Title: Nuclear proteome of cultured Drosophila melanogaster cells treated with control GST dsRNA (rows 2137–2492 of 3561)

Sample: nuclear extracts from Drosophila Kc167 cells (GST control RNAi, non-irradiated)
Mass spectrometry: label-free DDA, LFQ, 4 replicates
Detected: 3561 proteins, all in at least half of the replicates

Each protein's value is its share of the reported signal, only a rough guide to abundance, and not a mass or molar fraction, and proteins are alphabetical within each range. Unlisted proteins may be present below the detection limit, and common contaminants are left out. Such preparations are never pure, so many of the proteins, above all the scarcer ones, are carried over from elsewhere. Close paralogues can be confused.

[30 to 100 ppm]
26-29-p, 26-29kD-proteinase
AIMP2, Probable aminoacyl tRNA synthase complex-interacting multifunctional protein 2
Ald1, Fructose-bisphosphate aldolase
Alsin2, Putative RNA-binding protein Alsin2
Amacr, Alpha-methylacyl-CoA racemase, isoform A
anon-15Db, FI18040p1
anon-WO0140519.52, LD28380p
Aos1, Activator of SUMO 1
Arf6, ADP-ribosylation factor 6
ArfGAP3, ADP-ribosylation factor GTPase activating protein 3, isoform G
Arp5, Actin-related protein 5
Asph, Aspartyl beta-hydroxylase variant 1
b
BcDNA:LP07417, LP07417p
BcDNA:RE11282, Uncharacterized protein
BcDNA:RE18604, FI06482p
BcDNA:RH17411, GEO09647p1
BcDNA:SD21019, Guanine nucleotide-binding protein subunit alpha
Bka, Bekka
bonsai, Small ribosomal subunit protein uS15m
CG15347-RB, LP18071p
CG5275, GH01248p
CG5645, Protein KRI1 homolog
CG6621, Tetratricopeptide repeat protein 14 homolog
CG8135, LMBR1 domain-containing protein 2 homolog
Chrac-14, DNA polymerase epsilon subunit 3
Ciao1, Probable cytosolic iron-sulfur protein assembly protein Ciao1
ClC-c, Chloride channel protein
Clic, Chloride intracellular channel Clic
CoRest, REST corepressor
cyp33, Peptidyl-prolyl cis-trans isomerase E
daed, Daedalus, isoform B
Daxx, Daxx-like protein
DCP1, Decapping protein 1, isoform A
DCTN3-p24, CG9893 protein
Deaf1, Deformed epidermal autoregulatory factor 1
dind, Diamond, isoform A
DIP2, Disco-interacting protein 2
Dlg5, Discs large 5, isoform A
Dmel\CG10527, Farnesoic acid O-methyl transferase domain-containing protein
Dmel\CG11164, Ribonuclease H2 subunit B
Dmel\CG12935, LD08826p
Dmel\CG1486, Pyridoxal-dependent decarboxylase domain-containing protein 1
Dmel\CG15047, MIP23504p
Dmel\CG15561, G-patch domain-containing protein
Dmel\CG17359, RE58063p
Dmel\CG17597, propanoyl-CoA C-acyltransferase
Dmel\CG3226, Calcyclin-binding protein
Dmel\CG32708, RRM domain-containing protein
Dmel\CG3702, LP05054p
Dmel\CG4282, LD21421p
Dmel\CG4829, Uncharacterized protein, isoform D
Dmel\CG5131, Mitochondrial inner membrane protease ATP23
Dmel\CG5746, Uncharacterized protein, isoform E
Dmel\CG5886, GH01188p
Dmel\CG6195, AT06125p
Dmel\CG6340, GH25653p
Dmel\CG7943, SD08549p
Dmel\CG8003, LD35289p
Dmel\CG8298, glycerol kinase
Dmel\CG9330, ATP-binding cassette sub-family F member 3
Dmel\CG9536, LD47671p
E(var)3-9, Enhancer of variegation 3-9
E(z), Histone-lysine N-methyltransferase E(z)
eIF2A, Eukaryotic translation initiation factor 2A
eIF3g1, Eukaryotic translation initiation factor 3 subunit G-1
elm, Ethanol sensitive with low memory, isoform A
Ent2, Equilibrative nucleoside transporter 2, isoform A
Etf-QO, Electron transfer flavoprotein-ubiquinone oxidoreductase
flr, Actin-interacting protein 1
ftz-f1, Nuclear hormone receptor FTZ-F1
fu, Serine/threonine-protein kinase fused
GILT1, GILT-like protein 1
Gp150, Gp150, isoform E
Gpo1, Glycerol-3-phosphate dehydrogenase
Grip71, Grip71
Grx3, LD40224p
Hakai, E3 ubiquitin-protein ligase Hakai
Hip14, Palmitoyltransferase Hip14
hng1, CG9437 protein
holn1, CD2 antigen cytoplasmic tail-binding protein 2 homolog
hrg, Poly(A) polymerase
Hsdl2, Hydroxysteroid dehydrogenase-like protein 2
Itgbn, Integrin beta-nu
l(3)neo43, Cytochrome c oxidase assembly protein COX16 homolog, mitochondrial
LanB1, Laminin subunit beta-1
lin-52, Lin-52, isoform A
Lis-1, Lissencephaly-1 homolog
Lsm12a, LSM12 homolog A
LSm7, U6 snRNA-associated Sm-like protein LSm7
mAcon1, Aconitate hydratase, mitochondrial
MAP1A, Methionine aminopeptidase
mEFTs, Elongation factor Ts, mitochondrial
Men, Malic enzyme
mRpL15, Large ribosomal subunit protein uL15m
mRpL24, Large ribosomal subunit protein uL24m
mRpL28, Large ribosomal subunit protein bL28m
mRpL9, Large ribosomal subunit protein bL9m
mRpS10, Small ribosomal subunit protein uS10m
mRpS17, GEO07594p1
mRpS23, Mitochondrial ribosomal protein S23
mRpS6, Small ribosomal subunit protein bS6m
Mtr3, FI01414p
Mul1, Mitochondrial E3 ubiquitin protein ligase 1
Nelf-E, Negative elongation factor E
Nxt1, NTF2-related export protein
Odj, LD33778p
Otud6, ubiquitinyl hydrolase 1
pea, ATP-dependent RNA helicase DHX8
PI31, Proteasome inhibitor PI31 subunit
PolG2, DNA polymerase subunit gamma-2, mitochondrial
Prosalpha3, Proteasome subunit alpha type-4
Prp38, Pre-mRNA-splicing factor 38
Prp5, Probable ATP-dependent RNA helicase DDX46
Prx2540-2, Peroxiredoxin 2540-2
ps, RNA-binding protein Pasilla
psq, LD33470p
Q9VXA9, RE04047p
r2d2, LD06392p
RhoGAP16F, FI19895p1
RhoGEF2, Rho guanine nucleotide exchange factor 2, isoform G
Rrp46, FI06805p
Rrp47, Nuclear nucleic acid-binding protein C1D
Sans, LD20463p
Sap30, Histone deacetylase complex subunit SAP30 homolog
Sar1, small monomeric GTPase
Sas-4, Spindle assembly abnormal 4
SDS3, FI07430p
Sec24CD, LP05220p
Sec3, Exocyst complex component 1
SF1, Branchpoint-bridging protein
Sf3b5, Splicing factor 3B subunit 5
Ski6, FI07225p
SLIRP1, GEO13361p1
Snx6, Sorting nexin
spd-2, BcDNA.LD24702
spn-E, Probable ATP-dependent RNA helicase spindle-E
SPoCk, Calcium-transporting ATPase
Sras, CAAX prenyl protease 2
stck, LIM domain-containing protein
Steep1, STING ER exit protein
Su(z)12, Polycomb protein Su(z)12
TfIIA-L, Transcription initiation factor IIA subunit 1
TfIIA-S, Transcription initiation factor IIA subunit 2
TM9SF3, Transmembrane 9 superfamily member
Tmem208, Transmembrane protein 208
Tsr1, Pre-rRNA-processing protein TSR1 homolog
tth, SD08423p
TyrRS-m, Tyrosine--tRNA ligase, mitochondrial
Ugt302C1, GM04645p
Vha44, V-type proton ATPase subunit C
Vinc, Vinculin
wal, Walrus, isoform A
wap, DDB1- and CUL4-associated factor 7
Wee1, Wee1-like protein kinase
zetaCOP, Coatomer subunit zeta

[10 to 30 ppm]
Acbp7, LD25952p
AIMP3, AaRS-interacting multifunctional protein 3
Ak2, Adenylate kinase 2
Alg12, Dol-P-Man:Man(7)GlcNAc(2)-PP-Dol alpha-1,6-mannosyltransferase
alpha-Man-Ib, alpha-1,2-Mannosidase
anon-EST:Posey113, LD13611p
Anp32a, Acidic leucine-rich nuclear phosphoprotein 32 family member A
Apc, APC-like, isoform A
APC4, Anaphase-promoting complex subunit 4
Arp6, Actin-related protein 6
Arp8, Actin-related protein 8
Atu, Another transcription unit protein
aux, Auxilin, isoform C
Bacc, Bacchus
beag, Beag
ben, Ubiquitin-conjugating enzyme E2 N
BOD1, Biorientation defective 1, isoform E
Boh1, Buddy of Hmr 1
botv, Exostosin-3
cactin, Splicing factor Cactin
cav, Telomere-binding protein cav
Cdc23, Cell division cycle 23, isoform A
Cen, Centrocortin, isoform A
CG13380, Uncharacterized protein CG13380
CG14100, rRNA methyltransferase 3, mitochondrial
CG15447, LD23009p
CG1789, Probable U3 small nucleolar RNA-associated protein 11
CG18490, FI22313p1
CG32317, Uncharacterized protein, isoform C
CG4639, LD28458p
CG7477, RE59232p
CG7611, WD repeat-containing protein 26 homolog
CG7701, GH22734p
CG8054, GH23453p
CG8475, Probable phosphorylase b kinase regulatory subunit beta
CG9951, Coiled-coil domain-containing protein 22 homolog
chif, Protein chiffon
Cka, Connector of kinase to AP-1, isoform G
clone 2.45, Large proline-rich protein BAG6
cnc, Segmentation protein cap'n'collar
comt, Vesicle-fusing ATPase 1
Cox11, Cytochrome c oxidase assembly protein COX11, mitochondrial
crq, Protein croquemort
CSN4, COP9 signalosome complex subunit 4
CT11439, Leucine-rich repeat-containing protein 59
Ctl2, Choline transporter-like 2
Ctps, CTP synthase
Cul2, Cullin 2, isoform A
CycY, Cyclin Y, isoform A
Cyp6a22, Cytochrome P450 6a22
Cyp6d4, Probable cytochrome P450 6d4
Dbp45A, Probable ATP-dependent RNA helicase Dbp45A
DCTN6-p27, Dynactin 6, p27 subunit
Dg, Dystroglycan, isoform B
Dhod, Dihydroorotate dehydrogenase (quinone), mitochondrial
Dmel\CG11414, RING-type E3 ubiquitin transferase
Dmel\CG11737, RE12402p
Dmel\CG11964, LD41978p
Dmel\CG12576, RE18169p
Dmel\CG13016, FI21814p1
Dmel\CG1416, LD43819p
Dmel\CG14483, GEO10187p1
Dmel\CG14646, RE35255p
Dmel\CG14671, Vacuolar ATPase assembly protein VMA22
Dmel\CG14812, EG:131F2.3 protein
Dmel\CG15814, FI05221p
Dmel\CG16711, Uncharacterized protein, isoform B
Dmel\CG17385, IP01247p
Dmel\CG18596, LP02352p
Dmel\CG2926, PHD and RING finger domain-containing protein 1
Dmel\CG30373, GEO08456p1
Dmel\CG3342, GH18625p
Dmel\CG3589, Peroxisomal leader peptide-processing protease
Dmel\CG3919, Uncharacterized protein, isoform C
Dmel\CG6891, Coactosin-like protein
Dmel\CG6928, LD07878p
Dmel\CG7737, LD46713p
Dmel\CG7824, Uncharacterized protein, isoform A
Dmel\CG9399, Mitochondrial pyruvate carrier
Dmel\CG9915, Uncharacterized protein, isoform B
eater, Eater
ebi, F-box-like/WD repeat-containing protein ebi
eIF2Bepsilon, Eukaryotic translation initiation factor 2B subunit epsilon, isoform A
eIF4G2, Eukaryotic translation initiation factor 4G2, isoform A
Es2, Splicing factor ESS-2 homolog
esc, Polycomb protein esc
Fatp1, Fatty acid transport protein 1, isoform A
Fgop2, FGFR1 oncogene partner 2 homolog
FRG1, Protein FRG1 homolog
frj, Membrane-bound acylglycerophosphatidylinositol O-acyltransferase frj
fwe, Calcium channel flower
G9a, G9a, isoform A
Galphai, G protein alpha i subunit
GATAd, FI19405p1
Gs1, Glutamine synthetase 1, mitochondrial
GstE3, FI01423p
ham, Transcription factor hamlet
Hcs, Holocarboxylase synthetase, isoform A
Hmg-2, High mobility group protein 2
HmgZ, High mobility group protein Z
Ho, Heme oxygenase
HP4, FI16703p1
HSP20, NudC domain-containing protein 1
Ilk, Integrin linked kinase, isoform A
Iml1, GATOR complex protein Iml1
IntS12, Integrator complex subunit 12
IntS14, Integrator complex subunit 14
IntS8, Integrator complex subunit 8
JhI-21, Amino acid transporter protein JHI-21
Karl, Karl, isoform A
Kr-h2, Krueppel homolog 2
l(1)10Bb, Protein BUD31 homolog
l(1)G0193, Lethal (1) G0193, isoform B
l(1)G0289, LD40707p
l(2)10685, NOL1/NOP2/Sun domain family member 4
l(2)SH0542, IP20706p
Larp7, La-related protein 7
LD45253, GEO11246p1
lin-28, Protein lin-28 homolog
Lint-O, L(3)mbt interactor in ovarian somatic cells, isoform A
loqs, Protein Loquacious
LRP1, LDL receptor protein 1, isoform G
Lsm11, FI05704p
Lst8, Protein LST8 homolog
MAGE, MAGE
March5, E3 ubiquitin-protein ligase MARCHF5
Mccc2, Probable methylcrotonoyl-CoA carboxylase beta chain, mitochondrial
mEFTu2, Elongation factor Tu, mitochondrial
Men-b, Malic enzyme
mfas, Midline fasciclin, isoform C
mib2, RING-type E3 ubiquitin transferase
Mical, [F-actin]-monooxygenase Mical
mldr, Mitochondrial ribonuclease P catalytic subunit
mnd, LD25378p
Moe, Moesin/ezrin/radixin homolog 1
MrgBP, MRG/MORF4L binding protein
mrj, DnaJ-related co-chaperone MRJ
mRpL20, Large ribosomal subunit protein bL20m
mRpL23, Large ribosomal subunit protein uL23m
mRpL27, Mitochondrial ribosomal protein L27, isoform A
mRpL30, Large ribosomal subunit protein uL30m
mRpL46, Mitochondrial ribosomal protein L46
mRpS18C, GEO10172p1
mRpS25, Small ribosomal subunit protein mS25
mRpS31, Mitochondrial ribosomal protein S31
mtd, Oxidation resistance protein 1
Nans, N-acetylneuraminate-9-phosphate synthase
ND-B14.7, NADH dehydrogenase (Ubiquinone) B14.7 subunit
neb, LP17758p
nej, Nejire, isoform C
Nnk, Nicknack
nocte, LP18708p
parvin, GH23568p
Pc, Polycomb group protein Pc
pch2, LD24646p
Pde8, High affinity cAMP-specific and IBMX-insensitive 3',5'-cyclic phosphodiesterase 8
Pfdn6, Probable prefoldin subunit 6
Pgant6, N-acetylgalactosaminyltransferase 6
PolD2, DNA polymerase delta subunit 2
PpD3, protein-serine/threonine phosphatase
Prosalpha2, Proteasome subunit alpha type-2
Prp39, Pre-mRNA-processing factor 39
Rap2l, small monomeric GTPase
Rfk, Putative riboflavin kinase
rho-4, Rhomboid-4
Roe1, GrpE protein homolog, mitochondrial
RpI12, DNA-directed RNA polymerase subunit
rswl, Mitochondrial ribonuclease P protein 1 homolog
sel, Protein seele
Sgf29, SAGA-associated factor 29kDa
Smu1, WD40 repeat-containing protein SMU1
Smyd5, Protein-lysine N-trimethyltransferase SMYD5
Snap29, LD03592p
Srrm1, Serine/arginine repetitive matrix protein 1
su(sable), Protein suppressor of sable
Su(z)2, Protein suppressor 2 of zeste
Taf10, Transcription initiation factor TFIID subunit 10
Taf12, Transcription initiation factor TFIID subunit 12
Taf8, Transcription initiation factor TFIID subunit 8
Tao, Serine/threonine-protein kinase Tao
Tap42, LD07294p
TfIIB, Transcription initiation factor IIB
TfIIS, Transcription elongation factor S-II
Tim22, Mitochondrial import inner membrane translocase subunit Tim22
Timmdc1, Complex I assembly factor TIMMDC1, mitochondrial
Tmem186, Transmembrane protein 186
Ttc7, Tetratricopeptide repeat domain 7, isoform B
tws, Protein phosphatase PP2A 55 kDa regulatory subunit
Ublcp1, Ubiquitin-like domain-containing CTD phosphatase 1
Unr, RNA-binding protein Unr
Urod, Uroporphyrinogen decarboxylase
ValRS, Valyl-tRNA synthetase, isoform A
Vha68-1, V-type proton ATPase catalytic subunit A isoform 1
vimar, GTPase-GDP dissociation stimulator vimar
Vps2, RH72336p
Vps35, Vacuolar protein sorting-associated protein 35
yuri, Yuri gagarin, isoform B
ZAP3, ZAP3, isoform C
Zir, LD20667p
Zmynd8, MYND-type zinc finger-containing chromatin reader Zmynd8